Protein abundance in rat thoracic spinal cord 24 hours after sham laminectomy (rows 1–412 of 6603)

Adult male Sprague Dawley rats had a T10 laminectomy without a contusion, which serves as the sham control in a spinal cord injury model. After 24 hours the animals were perfused with cold saline. A small piece of cord from the laminectomy site was then analysed by label-free data-independent mass spectrometry.

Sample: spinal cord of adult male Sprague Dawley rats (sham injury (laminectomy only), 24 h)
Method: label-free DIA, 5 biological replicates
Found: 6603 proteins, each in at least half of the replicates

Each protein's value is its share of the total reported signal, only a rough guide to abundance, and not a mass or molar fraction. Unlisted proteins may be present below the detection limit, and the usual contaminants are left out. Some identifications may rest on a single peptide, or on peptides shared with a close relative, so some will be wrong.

1. Plp1 [4.9%]
2. Tuba4a [3.1%]
3. Mbp [2.5%]
4. Gfap [1.9%]
5. ENSRNOG00000070725 [1.8%]
6. Tubb3 [1.6%]
7. Nefl [1.2%]
8. Nefm [1.2%]
9. Atp1a2 [1.1%]
10. Tubb4a [1%]
11. Cnp [0.99%]
12. Actb [0.94%]
13. Tubb2a [0.89%]
14. Tuba8 [0.89%]
15. Atp1b1 [0.88%]
16. Tuba1c [0.74%]
17. Gapdh [0.74%]
18. Mpz [0.7%]
19. Nefh [0.65%]
20. Ckb [0.6%]
21. Atp5f1b [0.6%]
22. Tubb5 [0.59%]
23. Hist3h2ba [0.59%]
24. Atp5f1a [0.51%]
25. ENSRNOG00000069655 [0.5%]
26. Ywhae [0.49%]
27. H2az1 [0.43%]
28. Atp1a3 [0.41%]
29. Tubb4b [0.39%]
30. S100b [0.37%]
31. Ppia [0.33%]
32. Eef1a2 [0.32%]
33. Mog [0.32%]
34. Slc25a4 [0.31%]
35. Dpysl2 [0.3%]
36. Pkm [0.29%]
37. Eno1 [0.29%]
38. AABR07038881.1 [0.28%]
39. Eno2 [0.28%]
40. Hsc70-ps1 [0.27%]
41. Ldhb [0.27%]
42. Ina [0.26%]
43. Mdh2 [0.26%]
44. Mdh1 [0.24%]
45. Psmc2 [0.24%]
46. Tubb6 [0.23%]
47. Pebp1 [0.23%]
48. Uchl1 [0.23%]
49. Tpi1 [0.23%]
50. Mt-co2 [0.22%]
51. Gnb4 [0.22%]
52. Hsp90ab1 [0.22%]
53. Ppm1e [0.21%]
54. Sirt2 [0.21%]
55. Hspa5 [0.21%]
56. Slc1a2 [0.2%]
57. Aldoc [0.2%]
58. Hspa8 [0.2%]
59. Ncl [0.19%]
60. Hspa2 [0.19%]
61. Thy1 [0.19%]
62. Dbi [0.19%]
63. Abhd4 [0.19%]
64. Vim [0.19%]
65. Slc25a5 [0.18%]
66. Blvra [0.18%]
67. Capg [0.18%]
68. Mag [0.18%]
69. Rtn3 [0.18%]
70. Cfl1 [0.18%]
71. Atp1a1 [0.17%]
72. Slc25a3 [0.17%]
73. Serpine2 [0.17%]
74. Ank2 [0.17%]
75. Glul [0.17%]
76. Uba52 [0.16%]
77. Ctnna2 [0.16%]
78. Vdac1 [0.16%]
79. Glud1 [0.16%]
80. Tubb2b [0.16%]
81. Ckmt1 [0.15%]
82. Cox4i1 [0.15%]
83. Aldoa [0.15%]
84. Ywhah [0.15%]
85. Atp1b2 [0.14%]
86. Prps1 [0.14%]
87. Ndufa4 [0.14%]
88. Cd81 [0.14%]
89. Pygb [0.14%]
90. Ndufs3 [0.14%]
91. Hspd1 [0.14%]
92. Got2 [0.14%]
93. Ywhaz [0.14%]
94. Gdi1 [0.14%]
95. Hsp90aa1 [0.14%]
96. Pgk1 [0.13%]
97. Dpysl5 [0.13%]
98. Prdx1 [0.13%]
99. Stxbp1 [0.13%]
100. Hnrnpa3 [0.13%]
101. Ndrg2 [0.13%]
102. Atp6v1a [0.12%]
103. Hist1h2bc [0.12%]
104. Arhgdia [0.12%]
105. Agpat3 [0.12%]
106. Vdac2 [0.12%]
107. Prdx2 [0.12%]
108. Pgam1 [0.12%]
109. Cox6c2 [0.12%]
110. Nsf [0.12%]
111. Gnao1 [0.12%]
112. Cltc [0.12%]
113. Pdha1 [0.12%]
114. Prdx5 [0.12%]
115. Atp5f1c [0.12%]
116. Got1 [0.11%]
117. Aco2 [0.11%]
118. Ncam1 [0.11%]
119. Hbb [0.11%]
120. Uqcrc2 [0.11%]
121. Gnb1 [0.11%]
122. Cox5a [0.11%]
123. Atp5mf [0.11%]
124. Rab15 [0.11%]
125. Ahcyl1 [0.1%]
126. Flna [0.1%]
127. Gdi2 [0.1%]
128. Arhgap32 [0.1%]
129. Atp5po [0.097%]
130. Idh3a [0.096%]
131. Eef1d [0.096%]
132. Cldn11 [0.096%]
133. Stx1b [0.095%]
134. GLTP [0.094%]
135. Apex1 [0.094%]
136. Arf5 [0.094%]
137. Atp5pb [0.094%]
138. Epm2aip1 [0.094%]
139. Cs [0.092%]
140. Psmd11 [0.092%]
141. Slc4a4 [0.091%]
142. Eef1a1 [0.091%]
143. Aspa [0.091%]
144. Pfn1 [0.09%]
145. Col6a3 [0.09%]
146. Cd9 [0.09%]
147. Dnm1 [0.089%]
148. Nme1 [0.089%]
149. Atp5pd [0.087%]
150. Fasn [0.086%]
151. Septin7 [0.086%]
152. Hba1 [0.085%]
153. Calb2 [0.085%]
154. Pck2 [0.085%]
155. Prdx4 [0.084%]
156. Uqcrc1 [0.084%]
157. Rab10 [0.083%]
158. Srsf5 [0.083%]
159. Ywhag [0.083%]
160. Aqp4 [0.083%]
161. Hspa12a [0.082%]
162. Gpm6b [0.082%]
163. Rnh1 [0.081%]
164. Hsph1 [0.081%]
165. Crmp1 [0.081%]
166. Map1lc3a [0.081%]
167. Gstp1 [0.081%]
168. Sod2 [0.08%]
169. Atp6v1b2 [0.08%]
170. Actg1 [0.079%]
171. Gpi [0.079%]
172. Slc6a11 [0.078%]
173. Acot7 [0.078%]
174. Septin8 [0.078%]
175. Vsnl1 [0.078%]
176. Tkt [0.078%]
177. Syp [0.077%]
178. Camk2g [0.077%]
179. Map2 [0.077%]
180. Cycs [0.076%]
181. Canx [0.076%]
182. Igbp1 [0.075%]
183. Ado [0.075%]
184. Uqcrh [0.075%]
185. Ndufs1 [0.074%]
186. Atp5me [0.074%]
187. Park7 [0.074%]
188. Bcas1 [0.073%]
189. Dlat [0.073%]
190. Tjp1 [0.073%]
191. Gnb2 [0.073%]
192. Edil3 [0.073%]
193. Cox7a2 [0.072%]
194. Hspe1 [0.071%]
195. Rap1a [0.07%]
196. Map1a [0.069%]
197. Anxa6 [0.069%]
198. Fabp7 [0.069%]
199. Rfk [0.069%]
200. Ndufv2 [0.068%]
201. Sptan1 [0.068%]
202. Pdhb [0.068%]
203. Vdac3 [0.068%]
204. Sptbn1 [0.067%]
205. Omg [0.067%]
206. Cyc1 [0.066%]
207. Cntnap1 [0.066%]
208. Esyt2 [0.066%]
209. Vat1 [0.066%]
210. Psmd2 [0.066%]
211. Hk1 [0.066%]
212. Alb [0.065%]
213. Gsn [0.065%]
214. Prph [0.064%]
215. Atp6v1e1 [0.064%]
216. Adss2 [0.064%]
217. Cntn1 [0.064%]
218. Atp1b3 [0.064%]
219. Map6 [0.064%]
220. LOC120103152 [0.063%]
221. Ppp2r1a [0.063%]
222. Mapk1 [0.063%]
223. Abat [0.063%]
224. Arf2 [0.062%]
225. Gnai2 [0.062%]
226. Dctn4 [0.062%]
227. Sv2b [0.062%]
228. Hnrnpu [0.062%]
229. Anxa5 [0.061%]
230. Dip2a [0.061%]
231. Dcn [0.061%]
232. Rac1 [0.06%]
233. Cct5 [0.06%]
234. Gak [0.06%]
235. Ube2n [0.06%]
236. Tnr [0.06%]
237. Hist1h2anl2 [0.059%]
238. Suclg1 [0.059%]
239. Uqcrfs1 [0.059%]
240. Map1b [0.058%]
241. Epb41l3 [0.058%]
242. Syt2 [0.058%]
243. Sypl1 [0.058%]
244. Acot9 [0.057%]
245. Mobp [0.057%]
246. Rnpep [0.057%]
247. Qdpr [0.057%]
248. Gja1 [0.056%]
249. Bcan [0.056%]
250. Pfkm [0.056%]
251. Tbc1d17 [0.055%]
252. Sod1 [0.055%]
253. Idh3B [0.055%]
254. Sacm1l [0.054%]
255. Rtn4 [0.054%]
256. Gstm5 [0.054%]
257. Pfkp [0.054%]
258. Pdxk [0.053%]
259. Tln1 [0.053%]
260. Syn1 [0.053%]
261. Dpysl3 [0.053%]
262. Ugt8 [0.053%]
263. Tppp3 [0.053%]
264. Atp5f1e [0.053%]
265. Rab3a [0.052%]
266. Atp5mk [0.052%]
267. Lum [0.052%]
268. Pfn2 [0.052%]
269. Dpp3 [0.052%]
270. Cisd1 [0.051%]
271. Flnc [0.051%]
272. Tubal3 [0.05%]
273. Anxa2 [0.05%]
274. Enpp6 [0.05%]
275. Gstm1 [0.05%]
276. Eml2 [0.05%]
277. Foxred1 [0.05%]
278. Phgdh [0.048%]
279. Ap2a1 [0.048%]
280. Endod1 [0.048%]
281. Idh3g [0.048%]
282. Ncdn [0.048%]
283. Rps21 [0.048%]
284. Slc3a2 [0.047%]
285. Nme2 [0.047%]
286. Dbt [0.047%]
287. Cplx1 [0.047%]
288. Sh3gl2 [0.046%]
289. Clns1a [0.046%, detected in 3 of 5]
290. Nfasc [0.046%]
291. Ndufv1 [0.046%]
292. Rars1 [0.045%]
293. Phb1 [0.045%]
294. Rhog [0.045%]
295. Gpd1 [0.045%]
296. Hspa1a [0.044%]
297. Dstn [0.044%]
298. ENSRNOG00000062386 [0.044%]
299. Padi2 [0.044%]
300. Fabp5 [0.044%]
301. Mapk3 [0.044%]
302. Vcp [0.044%]
303. Tufm [0.044%]
304. Araf [0.044%]
305. Psmb7 [0.043%]
306. Ogdhl [0.043%]
307. Ctsb [0.043%]
308. Idh2 [0.043%]
309. Dync1h1 [0.043%]
310. Slc12a5 [0.043%]
311. Snap25 [0.043%]
312. Capzb [0.043%]
313. Pdia3 [0.043%]
314. Ywhaq [0.043%]
315. Gsta6 [0.042%]
316. Synj1 [0.042%]
317. Prdx6 [0.042%]
318. Hspb1 [0.042%]
319. Fkbp4 [0.042%]
320. Syn2 [0.042%]
321. Dld [0.041%]
322. Nptn [0.041%]
323. Pea15 [0.041%]
324. Mapt [0.041%]
325. Ndufs2 [0.041%]
326. Dlst [0.041%]
327. Slc17a7 [0.04%]
328. Ltn1 [0.04%]
329. Uqcrb [0.04%]
330. Inpp4a [0.04%]
331. Atp6v0d1 [0.04%]
332. Gpm6a [0.04%]
333. Acat2 [0.04%]
334. Ndufa8 [0.04%]
335. Ube2v2 [0.04%]
336. Ppp2ca [0.04%]
337. Pura [0.04%]
338. Slc6a9 [0.039%]
339. Immt [0.039%]
340. Pdk3 [0.039%]
341. Pcbp1 [0.039%]
342. Eef2 [0.039%]
343. Plec [0.039%]
344. Atp2b2 [0.039%]
345. Sucla2 [0.039%]
346. Septin2 [0.038%]
347. Uqcr10 [0.038%]
348. Purb [0.038%]
349. Dnm3 [0.038%]
350. Calr [0.038%]
351. Slc6a5 [0.038%]
352. Eif4a2 [0.038%]
353. Bin1 [0.038%]
354. Ndufa10 [0.038%]
355. Gstm7 [0.038%]
356. Hnrnpk [0.038%]
357. Phb2 [0.038%]
358. Hadhb [0.038%]
359. Sdha [0.038%]
360. Dhx36 [0.038%]
361. Ppp3ca [0.037%]
362. Dynll2 [0.037%]
363. Syngr1 [0.037%]
364. Anxa11 [0.037%]
365. Cyb5r1 [0.037%]
366. Ak1 [0.037%]
367. Vapa [0.037%]
368. Ahnak [0.037%]
369. Aldh2 [0.037%]
370. Acly [0.037%]
371. Tuba3a [0.037%]
372. Ndrg1 [0.037%]
373. Rhoa [0.037%]
374. Hsp90b1 [0.037%]
375. Ndufb10 [0.036%]
376. Actr1a [0.036%]
377. Ralb [0.036%]
378. Usp14 [0.036%]
379. Nomo1 [0.036%]
380. Usp5 [0.036%]
381. Akr1b1 [0.036%]
382. Hadha [0.036%]
383. Myo5a [0.036%]
384. Ndufc2 [0.036%]
385. Fbxo2 [0.036%]
386. Plxnb1 [0.035%]
387. Slc2a1 [0.035%]
388. Mapre2 [0.035%]
389. Pafah1b2 [0.035%]
390. Eno3 [0.035%]
391. Tst [0.035%]
392. Stmn1 [0.035%]
393. Prelp [0.035%]
394. Col1a1 [0.035%]
395. Ech1 [0.035%]
396. Rab5a [0.034%]
397. Msn [0.034%]
398. Ogdh [0.034%]
399. Ndufb3 [0.034%]
400. Fam98a [0.034%]
401. Me1 [0.034%]
402. Ndufb5 [0.034%]
403. Ap2m1 [0.034%]
404. Atp2a2 [0.034%]
405. Pygm [0.034%]
406. Ywhab [0.034%]
407. Ndufa3 [0.034%]
408. Slc25a12 [0.034%]
409. Prxl2a [0.034%]
410. Bsg [0.034%]
411. Slc1a3 [0.034%]
412. Ndufb11 [0.034%]

Myelin components (Plp1, Mbp) and tubulins dominate, together with neurofilament chains and the astrocyte marker Gfap. This mix fits tissue rich in myelinated axons. Mpz, a peripheral myelin protein, most likely reflects attached nerve roots.